endo-beta-N-acetylglucosaminidase, putative (Tb927.9.3400), Trypanosoma brucei

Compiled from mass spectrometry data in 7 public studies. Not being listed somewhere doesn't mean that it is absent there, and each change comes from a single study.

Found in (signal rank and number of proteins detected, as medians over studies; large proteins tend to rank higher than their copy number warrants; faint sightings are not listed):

- bloodstream form; rank 1200 of 3900 (1 study)
- cultured cells; rank 1500 of 3700 (4 studies, 960 to 2100)

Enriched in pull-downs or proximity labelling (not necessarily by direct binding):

- streptavidin pull-downs of biotinylated proteins from Trypanosoma brucei bloodstream-form cells; PABP1-TurboID pull-down vs untagged wild-type control: quantified only in PABP1 bait (n=3)
- streptavidin pull-downs from procyclic Trypanosoma brucei cells; ALPH1-TurboID (endogenous) vs parental cells without TurboID: quantified only in ALPH1 endogenous (n=2)